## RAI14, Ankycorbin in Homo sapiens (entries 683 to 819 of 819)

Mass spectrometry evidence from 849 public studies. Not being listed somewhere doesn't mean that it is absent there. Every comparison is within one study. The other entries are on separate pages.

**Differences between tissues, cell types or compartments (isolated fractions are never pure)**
* nucleus vs cytoplasm in mock-infected cells [Homo sapiens cultured cells]: 5.6x higher (n=4)
* cultured fibroblasts vs cultured keratinocytes [Homo sapiens]: 4.3x higher (n=5)
* embryonic stem cells vs foreskin fibroblasts [Homo sapiens]: quantified only in Fibroblasts (n=3)
* fibroblasts vs embryonic stem cells [Homo sapiens]: 3.2x higher (n=3)
* fibroblasts vs iPSCs [Homo sapiens]: 3x higher (n=3)
* foreskin fibroblasts vs H9 embryonic stem cells [Homo sapiens]: 2x higher (n=3)
* foreskin fibroblasts vs HS980 embryonic stem cells [Homo sapiens]: 2.1x higher (n=3)
* nuclear vs cytoplasmic fraction, mock-infected [Homo sapiens foreskin fibroblasts]: 4.7x higher (n=3)
* immortalized HCMEC/D3 cells vs primary HBMVEC [Homo sapiens]: 2.1x lower (n=3)
* nuclear fraction vs cytoplasmic fraction [Homo sapiens HEK293F cells]: 5.2x higher (n=4)
* hepatic stellate cells vs hepatocytes [Homo sapiens]: 9x higher (n=3)
* HepG2 cells vs PH5CH hepatocytes [Homo sapiens]: 1.9x lower (n=3)
* HT-29 cells vs iPSCs [Homo sapiens]: 2.1x lower (n=3)
* HUVECs vs iPSCs [Homo sapiens]: 2.1x higher (n=3)
* neurites vs somata, wild-type ZNF804A [Homo sapiens iPSC-derived cortical neurons]: 2x higher (n=5)
* KURAMOCHI vs OVSAHO cells [Homo sapiens]: 1.9x higher (n=6)
* KURAMOCHI vs CAOV3 cells [Homo sapiens]: 1.7x higher (n=6)
* liver sinusoidal endothelial cells vs hepatocytes [Homo sapiens]: 3.2x higher (n=3)
* nucleus vs whole cell input [human neural stem cells]: 2.2x higher (n=4)
* nucleus vs cytosol [human neural stem cells]: 2.6x higher (n=4)
* hSYN1::dTomato+ neurons vs SOX2::EGFP+ progenitors at day 90 [Homo sapiens]: 1.3x lower (n=3)
* hSYN1::dTomato+ neurons vs SOX2::EGFP+ progenitors at day 120 [Homo sapiens]: 1.4x lower (n=3)
* stroma vs tumor epithelium [Homo sapiens]: 3.5x higher (n=15)
* RKO cells vs iPSCs [Homo sapiens]: 2x lower (n=3)
* fibroblast-like synoviocytes vs mesenchymal stromal cells [Homo sapiens]: 1.6x lower (n=5)
* extracellular vesicles vs whole cell lysate [Homo sapiens trophectoderm stem cells]: 2x higher (n=6)

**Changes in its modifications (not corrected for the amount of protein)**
* S235 phosphorylation (Q9P0K7): okadaic acid vs untreated [human retinal pigment epithelial cells]: 3.3x higher (n=3)
* S281 phosphorylation (Q9P0K7): 10% serum (10 min) vs untreated [human BT-474 cells]: 3.3x higher (n=4)
* S281 phosphorylation (Q9P0K7): 10% serum (10 min) vs untreated [human DLD-1 cells]: 3.6x higher (n=4)
* S281 phosphorylation (Q9P0K7): 10% serum (10 min) vs untreated [human HepG2 cells]: 5.4x higher (n=4)
* S281 phosphorylation (Q9P0K7): 10% serum (10 min) vs untreated [human ML-1 cells]: 2x higher (n=4)
* S281 phosphorylation (Q9P0K7): USP7 inhibitor (4 h) vs untreated [human retinal pigment epithelial cells]: 1.5x lower (n=2)
* S281 phosphorylation (Q9P0K7): okadaic acid vs untreated [human retinal pigment epithelial cells]: 1.6x lower (n=3)
* S281 phosphorylation (Q9P0K7): LB-100 (4 µM, 12 h) vs untreated [human SW-480 colorectal adenocarcinoma cells]: 1.7x lower (n=4)
* S281 phosphorylation (Q9P0K7): ETC-159 (56 h) vs vehicle [orthotopic xenograft tumours of human HPAF-II pancreatic cancer cells in NSG mice]: 2.2x higher (n=5)
* S286 phosphorylation (Q9P0K7): 10% serum (10 min) vs untreated [human ML-1 cells]: 31x lower (n=4)
* S286 phosphorylation (Q9P0K7): USP7 inhibitor (4 h) vs untreated [human retinal pigment epithelial cells]: 1.4x lower (n=2)
* S286 phosphorylation (Q9P0K7): okadaic acid vs untreated [human retinal pigment epithelial cells]: 1.7x lower (n=3)
* S286 phosphorylation (Q9P0K7): DYRK1A(WT)-SFB overexpression vs parental [human RPE-1 retinal pigment epithelial cells]: 1.5x higher (n=4)
* S286 phosphorylation (Q9P0K7): ETC-159 (56 h) vs vehicle [orthotopic xenograft tumours of human HPAF-II pancreatic cancer cells in NSG mice]: 2.2x higher (n=5)
* S289 phosphorylation (Q9P0K7): 10% serum (10 min) vs untreated [human DLD-1 cells]: 10x higher (n=4)
* S289 phosphorylation (Q9P0K7): DYRK1A(WT)-SFB overexpression vs parental [human RPE-1 retinal pigment epithelial cells]: 1.5x higher (n=4)
* S290 phosphorylation (Q9P0K7): 10% serum (10 min) vs untreated [human HaCaT cells]: 140x higher (n=4)
* S290 phosphorylation (Q9P0K7): 10% serum (10 min) vs untreated [human HepG2 cells]: 32x higher (n=4)
* S290 phosphorylation (Q9P0K7): 10% serum (10 min) vs untreated [human ML-1 cells]: 77x higher (n=4)
* S290 phosphorylation (Q9P0K7): DYRK1A(WT)-SFB overexpression vs parental [human RPE-1 retinal pigment epithelial cells]: 1.3x higher (n=4)
* S293 phosphorylation (Q9P0K7): 10% serum (10 min) vs untreated [human DLD-1 cells]: 4.3x lower (n=4)
* S293 phosphorylation (Q9P0K7): 10% serum (10 min) vs untreated [human HaCaT cells]: 7.3x higher (n=4)
* S293 phosphorylation (Q9P0K7): 10% serum (10 min) vs untreated [human HepG2 cells]: 1.9x higher (n=4)
* S293 phosphorylation (Q9P0K7): USP7 inhibitor (2 h) vs untreated [human retinal pigment epithelial cells]: 1.4x higher (n=3)
* S293 phosphorylation (Q9P0K7): USP7 inhibitor (4 h) vs untreated [human retinal pigment epithelial cells]: 1.6x higher (n=2)
* S293 phosphorylation (Q9P0K7): okadaic acid vs untreated [human retinal pigment epithelial cells]: 1.8x higher (n=3)
* S293 phosphorylation (Q9P0K7): 2 µM rosiglitazone vs solvent control [differentiated human SGBS adipocytes at day 12]: 2.1x lower (n=4)
* S293 phosphorylation (Q9P0K7): 8 days vs 0 min of differentiation [human pluripotent stem cells differentiating into cerebral organoids]: 1.7x higher (n=4)
* S293 phosphorylation (Q9P0K7): hypoxia and glucose deprivation vs normoxia and glucose-replete [human T24 bladder cancer cells]: 2x lower (n=3)
* S293 phosphorylation (Q9P0K7): 100 nM trametinib (2 h) vs DMSO [human WM239a melanoma cells stably transfected with empty vector]: 5.4x lower (n=4)
* S296 phosphorylation (Q9P0K7): 10% serum (10 min) vs untreated [human ML-1 cells]: 2x higher (n=4)
* S296 phosphorylation (Q9P0K7): USP7 inhibitor (2 h) vs untreated [human retinal pigment epithelial cells]: 1.9x higher (n=3)
* S296 phosphorylation (Q9P0K7): okadaic acid vs untreated [human retinal pigment epithelial cells]: 2.1x higher (n=3)
* S296 phosphorylation (Q9P0K7): DYRK1B-SFB overexpression (doxycycline, 36 h) vs DYRK1B control line [human RPE1 epithelial cells]: 1.5x higher (n=2)
* S300 phosphorylation (Q9P0K7): 10% serum (10 min) vs untreated [human BT-474 cells]: 2x higher (n=4)
* S300 phosphorylation (Q9P0K7): 10% serum (10 min) vs untreated [human cardiac myocytes (HCM) in culture]: 2.6x higher (n=4)
* S300 phosphorylation (Q9P0K7): 10% serum (10 min) vs untreated [human DLD-1 cells]: 9.5x higher (n=4)
* S300 phosphorylation (Q9P0K7): 10% serum (10 min) vs untreated [human ML-1 cells]: 2.1x higher (n=4)
* S300 phosphorylation (Q9P0K7): SCF (8 min) vs untreated [human skin-derived mast cells cultured from skin]: quantified only in SCF 8 min (n=3)
* S300 phosphorylation (Q9P0K7): SCF (8 min) vs untreated [human skin-derived mast cells cultured from foreskin tissue]: quantified only in SCF 8 min (n=3)
* S304 phosphorylation (Q9P0K7): 10% serum (10 min) vs untreated [human ML-1 cells]: 4.2x higher (n=4)
* S317 phosphorylation (Q9P0K7): CT45 siRNA vs control siRNA, untreated [human 59M ovarian cancer cells]: 1.8x higher (n=4)
* S317 phosphorylation (Q9P0K7): monkeypox virus infection (24 h) vs mock [human foreskin fibroblast HFF-1 cells]: quantified only in mock 24 h (n=5)
* S317 phosphorylation (Q9P0K7): cisplatin for 24 h vs untreated, V5-CT45 cells [human OVCAR5 ovarian cancer cells]: 2.1x higher (n=4)
* S317 phosphorylation (Q9P0K7): DYRK1A(WT)-SFB overexpression vs parental [human RPE-1 retinal pigment epithelial cells]: 2.3x lower (n=4)
* S317 phosphorylation (Q9P0K7): kinase-dead DYRK1A(K188R)-SFB vs wild-type DYRK1A-SFB overexpression [human RPE-1 retinal pigment epithelial cells]: 3.4x higher (n=4)
* S317 phosphorylation (Q9P0K7): 4 days vs 0 min of differentiation [human pluripotent stem cells differentiating into cerebral organoids]: 1.9x lower (n=4)
* S318 phosphorylation (Q9P0K7): CT45 siRNA vs control siRNA, carboplatin [human 59M ovarian cancer cells]: 3.6x lower (n=4)
* S318 phosphorylation (Q9P0K7): MRTX1257 (24 h) vs DMSO [human NCI-H358 lung cancer cells]: 1.7x lower (n=4)
* S318 phosphorylation (Q9P0K7): monkeypox virus infection (24 h) vs mock [human foreskin fibroblast HFF-1 cells]: 3.9x lower (n=5)
* S318 phosphorylation (Q9P0K7): USP7 inhibitor (4 h) vs untreated [human retinal pigment epithelial cells]: 1.6x higher (n=2)
* S318 phosphorylation (Q9P0K7): okadaic acid vs untreated [human retinal pigment epithelial cells]: 4.6x higher (n=3)
* S318 phosphorylation (Q9P0K7): 4 days vs 0 min of differentiation [human pluripotent stem cells differentiating into cerebral organoids]: 1.5x lower (n=4)
* S318 phosphorylation (Q9P0K7): MRTX1257 (24 h) vs DMSO [human SW837 colorectal cancer cells]: 1.5x lower (n=4)
* S327 phosphorylation (Q9P0K7): differentiated adipocytes (solvent) vs preadipocytes [differentiated human SGBS adipocytes at day 12 vs human SGBS preadipocytes]: 1.9x lower (n=4)
* S335 phosphorylation (Q9P0K7): carboplatin vs untreated, control siRNA [human 59M ovarian cancer cells]: 3.7x higher (n=4)
* S335 phosphorylation (Q9P0K7): 10 µM ALGERNON (72 h) vs untreated [human U251 glioblastoma cells]: 3.6x lower (n=4)
* S358 phosphorylation (Q9P0K7): Salmonella infection (30 min) vs uninfected [human HCT116 cells]: 1.6x higher (n=3)
* S411 phosphorylation (Q9P0K7): 10% serum (10 min) vs untreated [human HaCaT cells]: 26x lower (n=4)
* S412 phosphorylation (Q9P0K7): cisplatin for 24 h vs untreated, V5-CT45 cells [human OVCAR5 ovarian cancer cells]: 2.9x lower (n=4)
* S412 phosphorylation (Q9P0K7): 2 µM rosiglitazone vs solvent control [differentiated human SGBS adipocytes at day 12]: 2.4x lower (n=4)
* S414 phosphorylation (Q9P0K7): CT45 siRNA vs control siRNA, untreated [human 59M ovarian cancer cells]: 2.2x higher (n=4)
* S419 phosphorylation (Q9P0K7): hypoxia and glucose deprivation vs normoxia and glucose-replete [human 5637 bladder cancer cells]: 1.7x lower (n=3)
* S419 phosphorylation (Q9P0K7): monkeypox virus infection (24 h) vs mock [human foreskin fibroblast HFF-1 cells]: 1.7x higher (n=5)
* S419 phosphorylation (Q9P0K7): USP7 inhibitor (2 h) vs untreated [human retinal pigment epithelial cells]: 1.5x lower (n=3)
* S419 phosphorylation (Q9P0K7): USP7 inhibitor (4 h) vs untreated [human retinal pigment epithelial cells]: 1.4x lower (n=2)
* S419 phosphorylation (Q9P0K7): okadaic acid vs untreated [human retinal pigment epithelial cells]: 2.2x higher (n=3)
* S419 phosphorylation (Q9P0K7): DYRK1B-SFB overexpression (doxycycline, 36 h) vs DYRK1B control line [human RPE1 epithelial cells]: 1.4x lower (n=2)
* S419 phosphorylation (Q9P0K7): 4 days vs 0 min of differentiation [human pluripotent stem cells differentiating into cerebral organoids]: 1.6x lower (n=4)
* S419 phosphorylation (Q9P0K7): hypoxia and glucose deprivation vs normoxia and glucose-replete [human T24 bladder cancer cells]: 3.1x lower (n=3)
* S512 phosphorylation (Q9P0K7): 10% serum (10 min) vs untreated [human cardiac myocytes (HCM) in culture]: 5.5x higher (n=4)
* S512 phosphorylation (Q9P0K7): 10% serum (10 min) vs untreated [human ML-1 cells]: 6.9x higher (n=4)
* S667 phosphorylation (Q9P0K7): 2 µM rosiglitazone vs solvent control [differentiated human SGBS adipocytes at day 12]: 3.5x lower (n=4)
* S667 phosphorylation (Q9P0K7): 8 days vs 0 min of differentiation [human pluripotent stem cells differentiating into cerebral organoids]: 1.7x higher (n=4)
* S905 phosphorylation (Q9P0K7): okadaic acid vs untreated [human retinal pigment epithelial cells]: 2.2x higher (n=3)
* S915 phosphorylation (Q9P0K7): 10% serum (10 min) vs untreated [human cardiac myocytes (HCM) in culture]: 1.8x higher (n=4)
* S915 phosphorylation (Q9P0K7): DYRK1A(WT)-SFB overexpression vs parental [human RPE-1 retinal pigment epithelial cells]: 1.7x higher (n=4)
* S915 phosphorylation (Q9P0K7): kinase-dead DYRK1A(K188R)-SFB vs wild-type DYRK1A-SFB overexpression [human RPE-1 retinal pigment epithelial cells]: 2.1x lower (n=4)
* T249 phosphorylation (Q9P0K7): 10% serum (10 min) vs untreated [human cardiac myocytes (HCM) in culture]: 3.8x higher (n=4)
* T249 phosphorylation (Q9P0K7): VEGFA (5 min) vs untreated [human coronary artery endothelial cells in culture]: 6x higher (n=4)
* T249 phosphorylation (Q9P0K7): 10% serum (10 min) vs untreated [human DLD-1 cells]: 3x higher (n=4)
* T249 phosphorylation (Q9P0K7): 10% serum (10 min) vs untreated [human HepG2 cells]: 6.1x higher (n=4)
* T249 phosphorylation (Q9P0K7): FGF4 (1 h) vs untreated [human MCF-7 breast cancer cells]: 2.1x higher (n=3)
* T249 phosphorylation (Q9P0K7): 10% serum (10 min) vs untreated [human ML-1 cells]: 3.3x higher (n=4)
* T249 phosphorylation (Q9P0K7): 2 µM rosiglitazone vs solvent control [differentiated human SGBS adipocytes at day 12]: quantified only in rosiglitazone (n=4)
* T249 phosphorylation (Q9P0K7): differentiated adipocytes (solvent) vs preadipocytes [differentiated human SGBS adipocytes at day 12 vs human SGBS preadipocytes]: quantified only in preadipocytes (n=4)
* T249 phosphorylation (Q9P0K7): SCF (8 min) vs untreated [human skin-derived mast cells cultured from skin]: quantified only in SCF 8 min (n=3)
* T249 phosphorylation (Q9P0K7): SCF (30 min) vs untreated [human skin-derived mast cells cultured from skin]: quantified only in SCF 30 min (n=3)
* T249 phosphorylation (Q9P0K7): SCF (8 min) vs untreated [human skin-derived mast cells cultured from foreskin tissue]: quantified only in SCF 8 min (n=3)
* T249 phosphorylation (Q9P0K7): SCF (30 min) vs untreated [human skin-derived mast cells cultured from foreskin tissue]: quantified only in SCF 30 min (n=3)
* T249 phosphorylation (Q9P0K7): 4 days vs 0 min of differentiation [human pluripotent stem cells differentiating into cerebral organoids]: 1.6x lower (n=4)
* T249 phosphorylation (Q9P0K7): LB-100 (4 µM, 12 h) vs untreated [human SW-480 colorectal adenocarcinoma cells]: 2.1x higher (n=4)
* T297 phosphorylation (Q9P0K7): 10% serum (10 min) vs untreated [human cardiac myocytes (HCM) in culture]: 1.8x higher (n=4)
* T297 phosphorylation (Q9P0K7): VEGFA (5 min) vs untreated [human coronary artery endothelial cells in culture]: 9.7x higher (n=4)
* T297 phosphorylation (Q9P0K7): VEGFA (15 min) vs untreated [human coronary artery endothelial cells in culture]: 6.4x higher (n=4)
* T297 phosphorylation (Q9P0K7): 10% serum (10 min) vs untreated [human HaCaT cells]: 73x higher (n=4)
* T297 phosphorylation (Q9P0K7): 10% serum (10 min) vs untreated [human HepG2 cells]: 2.3x higher (n=4)
* T297 phosphorylation (Q9P0K7): PIM3 overexpression vs control [human liver cancer cells]: 2.5x higher (n=3)
* T297 phosphorylation (Q9P0K7): 10% serum (10 min) vs untreated [human ML-1 cells]: 2.5x higher (n=4)
* T297 phosphorylation (Q9P0K7): cisplatin for 24 h vs untreated, V5 control cells [human OVCAR5 ovarian cancer cells]: 1.8x higher (n=4)
* T297 phosphorylation (Q9P0K7): cisplatin for 24 h vs untreated, V5-CT45 cells [human OVCAR5 ovarian cancer cells]: 1.8x higher (n=4)
* T297 phosphorylation (Q9P0K7): USP7 inhibitor (2 h) vs untreated [human retinal pigment epithelial cells]: 1.7x higher (n=3)
* T297 phosphorylation (Q9P0K7): okadaic acid vs untreated [human retinal pigment epithelial cells]: 1.9x higher (n=3)
* T297 phosphorylation (Q9P0K7): DYRK1B-SFB overexpression (doxycycline, 36 h) vs DYRK1B control line [human RPE1 epithelial cells]: 1.3x higher (n=2)
* T297 phosphorylation (Q9P0K7): 2 µM rosiglitazone vs solvent control [differentiated human SGBS adipocytes at day 12]: 2.2x lower (n=4)
* T297 phosphorylation (Q9P0K7): differentiated adipocytes (solvent) vs preadipocytes [differentiated human SGBS adipocytes at day 12 vs human SGBS preadipocytes]: 4.7x lower (n=4)
* T297 phosphorylation (Q9P0K7): trametinib (1 µM, 2 h) vs DMSO [human WM239a melanoma cells stably expressing BRAF V600E]: 4.4x lower (n=4)
* T360 phosphorylation (Q9P0K7): USP7 inhibitor (2 h) vs untreated [human retinal pigment epithelial cells]: 1.5x lower (n=3)
* T360 phosphorylation (Q9P0K7): okadaic acid vs untreated [human retinal pigment epithelial cells]: 7x higher (n=3)
* T472 phosphorylation (Q9P0K7): 10% serum (10 min) vs untreated [human ML-1 cells]: 2.1x higher (n=4)
* Y387 phosphorylation (Q9P0K7): 10% serum (10 min) vs untreated [human HaCaT cells]: 7x lower (n=4)